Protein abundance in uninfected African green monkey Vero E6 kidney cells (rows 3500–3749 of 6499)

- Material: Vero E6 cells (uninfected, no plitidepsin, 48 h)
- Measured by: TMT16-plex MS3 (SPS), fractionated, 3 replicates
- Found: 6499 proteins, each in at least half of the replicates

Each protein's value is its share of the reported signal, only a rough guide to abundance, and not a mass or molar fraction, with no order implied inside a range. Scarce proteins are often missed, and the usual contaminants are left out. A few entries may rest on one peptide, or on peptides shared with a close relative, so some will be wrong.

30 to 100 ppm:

| gene name | protein name | matched species |
| --- | --- | --- |
| AAMP | Angio-associated migratory cell protein | Pongo abelii |
| ABCA3 | Phospholipid-transporting ATPase ABCA3 | Homo sapiens |
| ABHD11 | sn-1-specific diacylglycerol lipase ABHD11 | Homo sapiens |
| ABRAXAS1 | BRCA1-A complex subunit Abraxas 1 | Homo sapiens |
| ABRAXAS2 | BRISC complex subunit Abraxas 2 | Homo sapiens |
| ACOT8 | Acyl-coenzyme A thioesterase 8 | Homo sapiens |
| ADGRG6 | Adhesion G-protein coupled receptor G6 | Homo sapiens |
| AGAP3 | Arf-GAP with GTPase, ANK repeat and PH domain-containing protein 3 | Homo sapiens |
| AGO1 | Protein argonaute-1 | Homo sapiens |
| ANKRD13A | Ankyrin repeat domain-containing protein 13A | Homo sapiens |
| ANKS6 | Ankyrin repeat and SAM domain-containing protein 6 | Homo sapiens |
| ANXA8L1 | Annexin A8-like protein 1 | Homo sapiens |
| APLF | Aprataxin and PNK-like factor | Homo sapiens |
| ARAF | Serine/threonine-protein kinase A-Raf | Homo sapiens |
| ARFGEF3 | Brefeldin A-inhibited guanine nucleotide-exchange protein 3 | Homo sapiens |
| ARHGAP6 | Rho GTPase-activating protein 6 | Homo sapiens |
| ARHGEF18 | Rho guanine nucleotide exchange factor 18 | Homo sapiens |
| ARL5B | ADP-ribosylation factor-like protein 5B | Homo sapiens |
| ASPSCR1 | Tether containing UBX domain for GLUT4 | Homo sapiens |
| ATG7 | Ubiquitin-like modifier-activating enzyme ATG7 | Homo sapiens |
| ATL2 | Atlastin-2 | Homo sapiens |
| BASP1 | Brain acid soluble protein 1 | Homo sapiens |
| BID | BH3-interacting domain death agonist | Homo sapiens |
| BLOC1S5 | Biogenesis of lysosome-related organelles complex 1 subunit 5 | Homo sapiens |
| BRIX1 | Ribosome biogenesis protein BRX1 homolog | Homo sapiens |
| CARS1 | Cysteine--tRNA ligase, cytoplasmic | Homo sapiens |
| CARS1 | Cysteine--tRNA ligase, cytoplasmic | Macaca fascicularis |
| CASP6 | Caspase-6 | Homo sapiens |
| CCDC90B | Coiled-coil domain-containing protein 90B, mitochondrial | Homo sapiens |
| CDK5RAP3 | CDK5 regulatory subunit-associated protein 3 | Homo sapiens |
| CEP41 | Centrosomal protein of 41 kDa | Homo sapiens |
| CHKA | Choline kinase alpha | Homo sapiens |
| CIT | Citron Rho-interacting kinase | Homo sapiens |
| CNNM3 | Metal transporter CNNM3 | Homo sapiens |
| CNNM4 | Metal transporter CNNM4 | Homo sapiens |
| CNOT2 | CCR4-NOT transcription complex subunit 2 | Homo sapiens |
| COG8 | Conserved oligomeric Golgi complex subunit 8 | Homo sapiens |
| COX19 | Cytochrome c oxidase assembly protein COX19 | Homo sapiens |
| COX20 | Cytochrome c oxidase assembly protein COX20, mitochondrial | Homo sapiens |
| COX4I1 | Cytochrome c oxidase subunit 4 isoform 1, mitochondrial | Homo sapiens |
| CPNE8 | Copine-8 | Homo sapiens |
| CRIM1 | Cysteine-rich motor neuron 1 protein | Homo sapiens |
| CTDP1 | RNA polymerase II subunit A C-terminal domain phosphatase | Homo sapiens |
| DACH1 | Dachshund homolog 1 | Homo sapiens |
| DAGLB | Diacylglycerol lipase-beta | Homo sapiens |
| DAPK3 | Death-associated protein kinase 3 | Homo sapiens |
| DCAF6 | DDB1- and CUL4-associated factor 6 | Homo sapiens |
| DCP1A | mRNA-decapping enzyme 1A | Homo sapiens |
| DDI2 | Protein DDI1 homolog 2 | Homo sapiens |
| DDX55 | ATP-dependent RNA helicase DDX55 | Homo sapiens |
| DENND2B | DENN domain-containing protein 2B | Homo sapiens |
| DENND5B | DENN domain-containing protein 5B | Homo sapiens |
| DHDH | Trans-1,2-dihydrobenzene-1,2-diol dehydrogenase | Macaca fuscata |
| DHODH | Dihydroorotate dehydrogenase (quinone), mitochondrial | Pongo abelii |
| DHRS7B | Dehydrogenase/reductase SDR family member 7B | Homo sapiens |
| DIMT1 | Dimethyladenosine transferase | Homo sapiens |
| DNAJB6 | DnaJ homolog subfamily B member 6 | Macaca fascicularis |
| DYNC2I1 | Cytoplasmic dynein 2 intermediate chain 1 | Homo sapiens |
| EHD3 | EH domain-containing protein 3 | Homo sapiens |
| ENGASE | Cytosolic endo-beta-N-acetylglucosaminidase | Homo sapiens |
| EOGT | EGF domain-specific O-linked N-acetylglucosamine transferase | Homo sapiens |
| EPB41L4A | Band 4.1-like protein 4A | Homo sapiens |
| EXOSC1 | Exosome complex component CSL4 | Homo sapiens |
| FAM32A | Protein FAM32A | Homo sapiens |
| FARS2 | Phenylalanine--tRNA ligase, mitochondrial | Homo sapiens |
| FBXO11 | F-box only protein 11 | Homo sapiens |
| FDX2 | Ferredoxin-2, mitochondrial | Homo sapiens |
| FER | Tyrosine-protein kinase Fer | Homo sapiens |
| FERRY3 | FERRY endosomal RAB5 effector complex subunit 3 | Homo sapiens |
| FIBP | Acidic fibroblast growth factor intracellular-binding protein | Chlorocebus sabaeus |
| FNTA | Protein farnesyltransferase/geranylgeranyltransferase type-1 subunit alpha | Homo sapiens |
| FTCD | Formimidoyltransferase-cyclodeaminase | Homo sapiens |
| GDPD1 | Lysophospholipase D GDPD1 | Homo sapiens |
| GFM2 | Ribosome-releasing factor 2, mitochondrial | Homo sapiens |
| GGA1 | ADP-ribosylation factor-binding protein GGA1 | Homo sapiens |
| GOSR2 | Golgi SNAP receptor complex member 2 | Homo sapiens |
| GSK3A | Glycogen synthase kinase-3 alpha | Homo sapiens |
| GSR | Glutathione reductase, mitochondrial | Homo sapiens |
| GYS1 | Glycogen [starch] synthase, muscle | Macaca mulatta |
| HAUS3 | HAUS augmin-like complex subunit 3 | Homo sapiens |
| HDAC5 | Histone deacetylase 5 | Homo sapiens |
| HDAC7 | Histone deacetylase 7 | Homo sapiens |
| HDHD3 | Haloacid dehalogenase-like hydrolase domain-containing protein 3 | Homo sapiens |
| HELB | DNA helicase B | Homo sapiens |
| HSD17B7 | 3-keto-steroid reductase/17-beta-hydroxysteroid dehydrogenase 7 | Homo sapiens |
| HSF1 | Heat shock factor protein 1 | Homo sapiens |
| IFT22 | Intraflagellar transport protein 22 homolog | Homo sapiens |
| IGF1R | Insulin-like growth factor 1 receptor | Homo sapiens |
| ILVBL | 2-hydroxyacyl-CoA lyase 2 | Homo sapiens |
| IMPA2 | Inositol monophosphatase 2 | Homo sapiens |
| ITGA5 | Integrin alpha-5 | Homo sapiens |
| ITM2B | Integral membrane protein 2B | Homo sapiens |
| ITPA | Inosine triphosphate pyrophosphatase | Homo sapiens |
| IVNS1ABP | Influenza virus NS1A-binding protein | Homo sapiens |
| KAZN | Kazrin | Homo sapiens |
| KDM2A | Lysine-specific demethylase 2A | Homo sapiens |
| KDM5A | Lysine-specific demethylase 5A | Homo sapiens |
| KIAA0319L | Dyslexia-associated protein KIAA0319-like protein | Homo sapiens |
| KIFC3 | Kinesin-like protein KIFC3 | Homo sapiens |
| KPNA1 | Importin subunit alpha-5 | Homo sapiens |
| KPNA4 | Importin subunit alpha-3 | Homo sapiens |
| KRI1 | Protein KRI1 homolog | Homo sapiens |
| LRCH2 | Leucine-rich repeat and calponin homology domain-containing protein 2 | Homo sapiens |
| MAML1 | Mastermind-like protein 1 | Homo sapiens |
| MAPRE2 | Microtubule-associated protein RP/EB family member 2 | Homo sapiens |
| MBOAT7 | Membrane-bound acylglycerophosphatidylinositol O-acyltransferase MBOAT7 | Homo sapiens |
| MCRS1 | Microspherule protein 1 | Homo sapiens |
| MED14 | Mediator of RNA polymerase II transcription subunit 14 | Homo sapiens |
| MED18 | Mediator of RNA polymerase II transcription subunit 18 | Homo sapiens |
| MED8 | Mediator of RNA polymerase II transcription subunit 8 | Homo sapiens |
| MEN1 | Menin | Homo sapiens |
| METTL14 | N(6)-adenosine-methyltransferase non-catalytic subunit METTL14 | Homo sapiens |
| MFN1 | Mitofusin-1 | Homo sapiens |
| MGAT4B | Alpha-1,3-mannosyl-glycoprotein 4-beta-N-acetylglucosaminyltransferase B | Homo sapiens |
| MIA2 | Melanoma inhibitory activity protein 2 | Homo sapiens |
| MID1 | E3 ubiquitin-protein ligase Midline-1 | Homo sapiens |
| MINK1 | Misshapen-like kinase 1 | Homo sapiens |
| MKRN2 | E3 ubiquitin-protein ligase makorin-2 | Homo sapiens |
| MLLT1 | Protein ENL | Homo sapiens |
| MMP14 | Matrix metalloproteinase-14 | Homo sapiens |
| MRM2 | rRNA methyltransferase 2, mitochondrial | Homo sapiens |
| MRPL41 | Large ribosomal subunit protein mL41 | Homo sapiens |
| MRTFA | Myocardin-related transcription factor A | Homo sapiens |
| MTCL2 | Microtubule cross-linking factor 2 | Homo sapiens |
| MTG1 | Mitochondrial ribosome-associated GTPase 1 | Homo sapiens |
| MTM1 | Myotubularin | Homo sapiens |
| MVD | Diphosphomevalonate decarboxylase | Homo sapiens |
| NAA30 | N-alpha-acetyltransferase 30 | Homo sapiens |
| NAGA | Alpha-N-acetylgalactosaminidase | Homo sapiens |
| NDRG2 | Protein NDRG2 | Pongo abelii |
| NDUFAF2 | NADH dehydrogenase [ubiquinone] 1 alpha subcomplex assembly factor 2 | Homo sapiens |
| NDUFS6 | NADH dehydrogenase [ubiquinone] iron-sulfur protein 6, mitochondrial | Macaca fascicularis |
| NECAP2 | Adaptin ear-binding coat-associated protein 2 | Homo sapiens |
| NEDD1 | Protein NEDD1 | Homo sapiens |
| NMNAT3 | Nicotinamide/nicotinic acid mononucleotide adenylyltransferase 3 | Homo sapiens |
| NRM | Nurim | Homo sapiens |
| NUP35 | Nucleoporin NUP35 | Homo sapiens |
| OCIAD1 | OCIA domain-containing protein 1 | Homo sapiens |
| OPTN | Optineurin | Macaca mulatta |
| ORC4 | Origin recognition complex subunit 4 | Homo sapiens |
| OSGEP | tRNA N6-adenosine threonylcarbamoyltransferase | Homo sapiens |
| OTUB2 | Ubiquitin thioesterase OTUB2 | Homo sapiens |
| PAFAH2 | Platelet-activating factor acetylhydrolase 2, cytoplasmic | Homo sapiens |
| PARS2 | Probable proline--tRNA ligase, mitochondrial | Homo sapiens |
| PARVB | Beta-parvin | Homo sapiens |
| PBK | Lymphokine-activated killer T-cell-originated protein kinase | Homo sapiens |
| PCBP3 | Poly(rC)-binding protein 3 | Homo sapiens |
| PDCL3 | Phosducin-like protein 3 | Homo sapiens |
| PDE4DIP | Myomegalin | Homo sapiens |
| PEX16 | Peroxisomal membrane protein PEX16 | Homo sapiens |
| PEX6 | Peroxisomal ATPase PEX6 | Homo sapiens |
| PFDN6 | Prefoldin subunit 6 | Homo sapiens |
| PGM2 | Phosphopentomutase | Homo sapiens |
| PGM2 | Phosphopentomutase | Pongo abelii |
| PGRMC2 | Membrane-associated progesterone receptor component 2 | Homo sapiens |
| PHF8 | Histone lysine demethylase PHF8 | Homo sapiens |
| PIK3CB | Phosphatidylinositol 4,5-bisphosphate 3-kinase catalytic subunit beta isoform | Homo sapiens |
| PLAAT3 | Phospholipase A and acyltransferase 3 | Homo sapiens |
| PLCB4 | 1-phosphatidylinositol 4,5-bisphosphate phosphodiesterase beta-4 | Homo sapiens |
| PLIN3 | Perilipin-3 | Pongo abelii |
| POGK | Pogo transposable element with KRAB domain | Homo sapiens |
| POLR2G | DNA-directed RNA polymerase II subunit RPB7 | Homo sapiens |
| POLR2J3 | DNA-directed RNA polymerase II subunit RPB11-b2 | Homo sapiens |
| POLR3C | DNA-directed RNA polymerase III subunit RPC3 | Homo sapiens |
| POM121C | Nuclear envelope pore membrane protein POM 121C | Homo sapiens |
| POMGNT1 | Protein O-linked-mannose beta-1,2-N-acetylglucosaminyltransferase 1 | Homo sapiens |
| PPFIA3 | Liprin-alpha-3 | Homo sapiens |
| PPIL2 | RING-type E3 ubiquitin-protein ligase PPIL2 | Homo sapiens |
| PPP1R37 | Protein phosphatase 1 regulatory subunit 37 | Homo sapiens |
| PPP4R1 | Serine/threonine-protein phosphatase 4 regulatory subunit 1 | Homo sapiens |
| PRMT7 | Protein arginine N-methyltransferase 7 | Homo sapiens |
| PRPS1 | Ribose-phosphate pyrophosphokinase 1 | Homo sapiens |
| PTGR3 | Prostaglandin reductase 3 | Homo sapiens |
| PTMS | Parathymosin | Homo sapiens |
| QTRT1 | Queuine tRNA-ribosyltransferase catalytic subunit 1 | Homo sapiens |
| RAB4A | Ras-related protein Rab-4A | Homo sapiens |
| RAB6A | Ras-related protein Rab-6A | Homo sapiens |
| RAB9A | Ras-related protein Rab-9A | Homo sapiens |
| RABEP2 | Rab GTPase-binding effector protein 2 | Pongo abelii |
| RACGAP1 | Rac GTPase-activating protein 1 | Homo sapiens |
| RALBP1 | RalA-binding protein 1 | Homo sapiens |
| RAP2B | Ras-related protein Rap-2b | Homo sapiens |
| RBKS | Ribokinase | Homo sapiens |
| RDH14 | Retinol dehydrogenase 14 | Homo sapiens |
| RFX5 | DNA-binding protein RFX5 | Homo sapiens |
| RGS10 | Regulator of G-protein signaling 10 | Homo sapiens |
| RRP15 | RRP15-like protein | Homo sapiens |
| S100A1 | Protein S100-A1 | Homo sapiens |
| S100A11 | Protein S100-A11 | Homo sapiens |
| SAMD4B | Protein Smaug homolog 2 | Homo sapiens |
| SEC14L2 | SEC14-like protein 2 | Homo sapiens |
| SERINC1 | Serine incorporator 1 | Homo sapiens |
| SERPINE1 | Plasminogen activator inhibitor 1 | Homo sapiens |
| SETMAR | Histone-lysine N-methyltransferase SETMAR | Homo sapiens |
| SFXN4 | Sideroflexin-4 | Homo sapiens |
| SH3BP4 | SH3 domain-binding protein 4 | Homo sapiens |
| SIL1 | Nucleotide exchange factor SIL1 | Homo sapiens |
| SLC12A2 | Solute carrier family 12 member 2 | Homo sapiens |
| SLC25A19 | Mitochondrial thiamine pyrophosphate carrier | Homo sapiens |
| SLC30A9 | Proton-coupled zinc antiporter SLC30A9, mitochondrial | Homo sapiens |
| SLC33A1 | Acetyl-coenzyme A transporter 1 | Homo sapiens |
| SLC35A4 | SLC35A4 upstream open reading frame protein | Homo sapiens |
| SLC6A6 | Sodium- and chloride-dependent taurine transporter | Homo sapiens |
| SNAPIN | SNARE-associated protein Snapin | Homo sapiens |
| SNX9 | Sorting nexin-9 | Homo sapiens |
| SPNS2 | Sphingosine-1-phosphate transporter SPNS2 | Homo sapiens |
| SPTY2D1 | Protein SPT2 homolog | Homo sapiens |
| STAT2 | Signal transducer and activator of transcription 2 | Homo sapiens |
| SUMO3 | Small ubiquitin-related modifier 3 | Homo sapiens |
| TAB1 | TGF-beta-activated kinase 1 and MAP3K7-binding protein 1 | Homo sapiens |
| TBC1D10B | TBC1 domain family member 10B | Homo sapiens |
| TBC1D25 | TBC1 domain family member 25 | Homo sapiens |
| TCEAL4 | Transcription elongation factor A protein-like 4 | Pongo abelii |
| TERF2IP | Telomeric repeat-binding factor 2-interacting protein 1 | Macaca fascicularis |
| TFCP2 | Alpha-globin transcription factor CP2 | Homo sapiens |
| THUMPD3 | tRNA (guanine(6)-N(2))-methyltransferase THUMP3 | Homo sapiens |
| TIMM23 | Mitochondrial import inner membrane translocase subunit Tim23 | Homo sapiens |
| TLCD3A | TLC domain-containing protein 3A | Homo sapiens |
| TLR3 | Toll-like receptor 3 | Homo sapiens |
| TM9SF1 | Transmembrane 9 superfamily member 1 | Homo sapiens |
| TMA16 | Translation machinery-associated protein 16 | Homo sapiens |
| TNRC18 | Trinucleotide repeat-containing gene 18 protein | Homo sapiens |
| TOE1 | Target of EGR1 protein 1 | Homo sapiens |
| TRAF6 | TNF receptor-associated factor 6 | Cercocebus atys |
| TRAFD1 | TRAF-type zinc finger domain-containing protein 1 | Macaca fascicularis |
| TRMT61A | tRNA (adenine(58)-N(1))-methyltransferase catalytic subunit TRMT61A | Homo sapiens |
| TRNAU1AP | tRNA selenocysteine 1-associated protein 1 | Homo sapiens |
| TRPS1 | Zinc finger transcription factor Trps1 | Homo sapiens |
| TSPAN6 | Tetraspanin-6 | Homo sapiens |
| TTC7B | Tetratricopeptide repeat protein 7B | Homo sapiens |
| TUT7 | Terminal uridylyltransferase 7 | Homo sapiens |
| TXNDC17 | Thioredoxin domain-containing protein 17 | Homo sapiens |
| UIMC1 | BRCA1-A complex subunit RAP80 | Homo sapiens |
| URB2 | Unhealthy ribosome biogenesis protein 2 homolog | Homo sapiens |
| USH1C | Harmonin | Homo sapiens |
| VAMP3 | Vesicle-associated membrane protein 3 | Homo sapiens |
| VGF | Neurosecretory protein VGF | Homo sapiens |
| VMP1 | Vacuole membrane protein 1 | Pongo abelii |
| WDR13 | WD repeat-containing protein 13 | Homo sapiens |
| WDR4 | tRNA (guanine-N(7)-)-methyltransferase non-catalytic subunit WDR4 | Homo sapiens |
| WDR45B | WD repeat domain phosphoinositide-interacting protein 3 | Homo sapiens |
| WDR7 | WD repeat-containing protein 7 | Homo sapiens |
| WRNIP1 | ATPase WRNIP1 | Homo sapiens |
| XPO6 | Exportin-6 | Homo sapiens |
| XXYLT1 | Xyloside xylosyltransferase 1 | Homo sapiens |
| YARS2 | Tyrosine--tRNA ligase, mitochondrial | Homo sapiens |
| YJU2 | Splicing factor YJU2 | Homo sapiens |
| ZFYVE26 | Zinc finger FYVE domain-containing protein 26 | Homo sapiens |
| ZGPAT | Zinc finger CCCH-type with G patch domain-containing protein | Homo sapiens |
| ZNF148 | Zinc finger protein 148 | Homo sapiens |